== Os08g0110800 (Os08g0110800 protein), Oryza sativa ==

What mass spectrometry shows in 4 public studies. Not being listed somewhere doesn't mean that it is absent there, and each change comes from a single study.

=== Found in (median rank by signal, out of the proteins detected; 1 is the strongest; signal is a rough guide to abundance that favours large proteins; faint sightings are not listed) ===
* seedling  no. 1100 of 4200 (1 study)
* shoot (Oryza sativa with Rhizoctonia solani)  no. 1300 of 4300 (1 study)
* shoot  no. 1500 of 4300 (1 study)
* leaf  no. 3000 of 7000 (2 studies, 2200 to 3800)
* seed  no. 3800 of 6000 (1 study)

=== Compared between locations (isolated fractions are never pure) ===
* seed vs leaf — Oryza sativa — 2.5x lower (n=3)